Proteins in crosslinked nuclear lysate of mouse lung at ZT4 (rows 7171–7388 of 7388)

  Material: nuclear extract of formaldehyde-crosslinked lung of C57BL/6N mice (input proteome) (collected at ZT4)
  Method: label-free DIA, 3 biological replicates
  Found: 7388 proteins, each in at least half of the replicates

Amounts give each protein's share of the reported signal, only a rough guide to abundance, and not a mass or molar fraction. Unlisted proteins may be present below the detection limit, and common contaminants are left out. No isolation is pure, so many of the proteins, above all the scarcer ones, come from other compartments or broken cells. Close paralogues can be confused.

Gene	Amount (ppm)	Found in	Usual location
Plekhm1	1.7	2/3	autolysosome membrane and endosome membrane
Kctd17	1.7	2/3	
Vps54	1.7	3/3	Golgi and membrane
Ski	1.7	2/3	nucleus
Arhgef25	1.7	3/3	cytoplasm and myofibril
Ptcd1	1.7	2/3	mitochondrion
Hsd3b7	1.7	2/3	endoplasmic reticulum
Cdh6	1.7	2/3	cell membrane
Tmem132c	1.7	3/3	membrane
Ptpru	1.7	3/3	cell junction and cell membrane
Tp53inp2	1.7	2/3	cytoplasm and cytosol
Wasf3	1.7	2/3	cytoplasm and cytoskeleton
Prdm2	1.7	3/3	
Hecw2	1.7	2/3	cytoplasm and cytoskeleton
Spns1	1.6	3/3	lysosome
Rcl1	1.6	3/3	nucleus and nucleolus
Leng8	1.6	2/3	
Klhl22	1.6	2/3	cytoplasm and cytosol
Eif2s3y	1.6	2/3	
Lpin3	1.6	2/3	nucleus
Dcun1d5	1.6	2/3	nucleus and cytoplasm
Cdk8	1.6	3/3	nucleus
Slc25a36	1.6	3/3	mitochondrion
Ahsp	1.6	3/3	cytoplasm
Pank2	1.6	2/3	cytoplasm and cytosol
Surf2	1.6	2/3	
Hnf1b	1.6	2/3	nucleus
Morc3	1.6	3/3	nucleus and nucleoplasm
Tbc1d8	1.6	3/3	
Dnmt3a	1.6	3/3	nucleus and chromosome
Spag1	1.6	2/3	cytoplasm and dynein axonemal particle
Tmem126a	1.5	3/3	mitochondrion
Gsdme	1.5	2/3	cell membrane and cytoplasm
Naip5	1.5	2/3	
Wdr24	1.5	3/3	lysosome
Rab19	1.5	3/3	cell membrane
ODAD3	1.5	3/3	cytoplasm and cytoskeleton
Smc6	1.5	2/3	nucleus and chromosome
Larp1b	1.5	2/3	
Csf1r	1.5	3/3	cell membrane
Sacs	1.5	2/3	cytoplasm
Wdr74	1.5	2/3	nucleus and nucleolus
Ube2e3	1.5	2/3	nucleus and cytoplasm
Bcl2	1.5	2/3	mitochondrion and nucleus
Mtmr14	1.5	2/3	cytoplasm
Repin1	1.5	2/3	nucleus and cytoplasm
Nt5dc3	1.5	3/3	
Bbs9	1.5	2/3	cell projection and cilium membrane
Peds1	1.5	2/3	endoplasmic reticulum
Rlim	1.5	3/3	nucleus
Tbc1d12	1.5	2/3	endosome
Magee1	1.5	2/3	cytoplasm and perinuclear region
Idnk	1.5	3/3	
Igkv12-44	1.5	2/3	
Ift122	1.5	2/3	cell projection and cilium
Sema3f	1.5	3/3	secreted
Brd8	1.5	3/3	nucleus
Hps4	1.5	2/3	
Fbxo28	1.4	2/3	chromosome and centromere
Kti12	1.4	2/3	
Bach1	1.4	3/3	nucleus
Notch4	1.4	3/3	cell membrane and nucleus
Zmat5	1.4	2/3	nucleus
Slc26a2	1.4	2/3	cell membrane and apical cell membrane
Dalrd3	1.4	2/3	
Ifitm2	1.4	3/3	cell membrane and lysosome
Dlg2	1.4	3/3	cell membrane and postsynaptic density
Cox20	1.4	2/3	mitochondrion
Lrsam1	1.4	2/3	cytoplasm
Ppcdc	1.4	2/3	
Esrp2	1.4	2/3	nucleus
Smg5	1.4	3/3	cytoplasm and nucleus
Hs3st1	1.4	2/3	Golgi
Tnfaip2	1.4	3/3	
Unc13b	1.4	3/3	cytoplasm and membrane
Thnsl1	1.4	2/3	
Heatr6	1.4	2/3	
Utp15	1.4	2/3	nucleus and nucleolus
Tbc1d20	1.4	3/3	membrane
Tram2	1.4	2/3	membrane
Trmt1	1.4	2/3	mitochondrion and nucleus
Krit1	1.4	3/3	cytoplasm and cytoskeleton
Tsc22d1	1.4	2/3	cytoplasm and nucleus
Cyp26a1	1.4	2/3	endoplasmic reticulum and microsome membrane
Spp1	1.3	2/3	secreted
Enpp1	1.3	2/3	cell membrane and basolateral cell membrane
Fchsd1	1.3	2/3	cytoplasm and perikaryon
Epg5	1.3	3/3	cytoplasm and perinuclear region
Mex3d	1.3	2/3	cytoplasm and nucleus
Ormdl2	1.3	3/3	endoplasmic reticulum
Cebpz	1.3	2/3	nucleus
Rnf149	1.3	2/3	membrane
Zfp37	1.3	3/3	nucleus
Pex10	1.3	2/3	peroxisome
Frs2	1.3	2/3	membrane
Gch1	1.3	3/3	cytoplasm and nucleus
Pla2r1	1.3	3/3	cell membrane and secreted
Neurl4	1.3	2/3	cytoplasm and cytoskeleton
Tarbp2	1.3	3/3	cytoplasm and perinuclear region
Q9D9H8	1.3	2/3	mitochondrion
Nek1	1.3	2/3	nucleus and cytoplasm
Fbxo38	1.3	2/3	cytoplasm and cytosol
Zbtb17	1.3	3/3	nucleus
Nsun5	1.3	2/3	nucleus and nucleolus
Nudt18	1.3	3/3	
Tcf20	1.3	2/3	nucleus
Nab2	1.2	3/3	nucleus
Iap	1.2	2/3	
Spsb2	1.2	2/3	cytoplasm and cytosol
Tspo	1.2	2/3	mitochondrion and membrane
Rrp8	1.2	2/3	nucleus and nucleolus
Pm20d2	1.2	3/3	
Yju2	1.2	3/3	nucleus
Tnip1	1.2	3/3	cytoplasm and nucleus
Bmal1	1.2	2/3	nucleus and cytoplasm
Slc16a10	1.2	2/3	cell membrane and basolateral cell membrane
Ube2s	1.2	3/3	
Plekhg2	1.2	3/3	
Usp43	1.2	3/3	
Znf574	1.2	2/3	nucleus
Map3k6	1.2	2/3	
Qpctl	1.2	2/3	Golgi
Dok3	1.2	3/3	cytoplasm and cell membrane
R3hcc1	1.1	2/3	
Ero1b	1.1	2/3	endoplasmic reticulum
Clock	1.1	2/3	nucleus and cytoplasm
Smoc1	1.1	2/3	secreted and extracellular space
Trps1	1.1	2/3	nucleus
Psen2	1.1	2/3	endoplasmic reticulum and Golgi
Gnl3l	1.1	2/3	nucleus and nucleolus
Dym	1.1	3/3	cytoplasm and Golgi
Mtrf1	1.1	2/3	mitochondrion
Ing3	1.1	2/3	nucleus
Enpp2	1.1	2/3	secreted
Dhx32	1.1	3/3	nucleus and mitochondrion
Myh3	1.1	3/3	cytoplasm and myofibril
Lyrm9	1.1	2/3	
Trp53i11	1.1	3/3	membrane
Pars2	1.1	2/3	mitochondrion
Hlcs	1.1	3/3	cytoplasm and mitochondrion
Cdkal1	1	3/3	endoplasmic reticulum
Eeig2	1	2/3	
Urgcp	1	3/3	cytoplasm and nucleus
Ddx54	1	2/3	nucleus and nucleolus
Kansl2	1	2/3	nucleus and mitochondrion
Angel2	1	3/3	
Saal1	0.99	3/3	nucleus
Phf24	0.98	3/3	
Aplf	0.98	2/3	nucleus and chromosome
Emc9	0.97	2/3	endoplasmic reticulum
Sema4d	0.96	3/3	cell membrane
Gtf2h4	0.95	3/3	nucleus
Myo10	0.94	2/3	cytoplasm and cytosol
Col2a1	0.94	2/3	secreted and extracellular space
Vcpkmt	0.94	2/3	cytoplasm
Spata2	0.93	2/3	cytoplasm and nucleus
Atf7	0.92	2/3	nucleus and nucleoplasm
Pcdh8	0.92	3/3	cell membrane and cell projection
Lyst	0.91	2/3	cytoplasm
Icmt	0.91	3/3	endoplasmic reticulum
Togaram1	0.9	2/3	cell projection and cilium
Rnf6	0.9	2/3	nucleus and cytoplasm
Prmt7	0.88	2/3	cytoplasm and cytosol
Ksr1	0.88	3/3	cytoplasm and membrane
Secisbp2l	0.86	2/3	
Bend7	0.86	3/3	
Ift43	0.86	3/3	cytoplasm and cytoskeleton
Vgll4	0.86	3/3	nucleus
Abcb10	0.85	3/3	mitochondrion
Nol10	0.85	2/3	nucleus and nucleolus
Cdk19	0.84	2/3	cytoplasm and perinuclear region
Ighmbp2	0.84	3/3	nucleus and cytoplasm
Znf768	0.83	2/3	nucleus and chromosome
Lztr1	0.83	2/3	endomembrane system and recycling endosome
Znf511	0.83	2/3	nucleus
Rgl1	0.81	2/3	
Tmtc1	0.8	3/3	membrane and endoplasmic reticulum
Phf1	0.78	3/3	nucleus and cytoplasm
Rgp1	0.78	2/3	cytoplasm and cytosol
Ndufaf8	0.78	3/3	mitochondrion
Ncoa4	0.74	3/3	cytoplasmic vesicle and autophagosome
Igkv3-12	0.74	3/3	
Ccdc13	0.73	2/3	cytoplasm and cytoskeleton
Matn2	0.73	2/3	secreted
Ccdc160	0.72	2/3	
Pias4	0.71	2/3	nucleus and pml body
Mga	0.71	2/3	nucleus
Ttc33	0.69	3/3	
Smpdl3b	0.68	3/3	secreted and cell membrane
Cfap251	0.66	3/3	cytoplasm and cytoskeleton
Cfap418	0.65	3/3	cytoplasm and photoreceptor inner segment
Dph2	0.65	3/3	
Lrif1	0.64	3/3	chromosome and nucleus
Ssh2	0.63	2/3	cytoplasm and cytoskeleton
Fhip1a	0.63	3/3	
Sh3yl1	0.62	2/3	
Tuft1	0.61	2/3	secreted
B4gat1	0.61	3/3	Golgi
Bend5	0.61	2/3	
Snx16	0.6	2/3	early endosome membrane and late endosome membrane
Aar2	0.6	2/3	
Q9CQ90	0.6	2/3	
Phlda3	0.59	3/3	cytoplasm and membrane
Igkv12-46	0.59	2/3	
Zfp707	0.58	3/3	
Nme4	0.56	3/3	mitochondrion
Slc25a23	0.56	2/3	mitochondrion
Bicd1	0.55	2/3	Golgi
Tef	0.52	3/3	nucleus
Plekha8	0.47	3/3	Golgi and membrane
Prr5	0.47	2/3	
Vps37c	0.4	2/3	late endosome membrane
Birc2	0.39	3/3	cytoplasm and nucleus
Gas1	0.33	2/3	cell membrane
Wdr53	0.29	2/3	
Marveld2	0.25	2/3	cell membrane and cell junction
Foxj3	0.22	2/3	nucleus
Igkv4-55	0.13	3/3	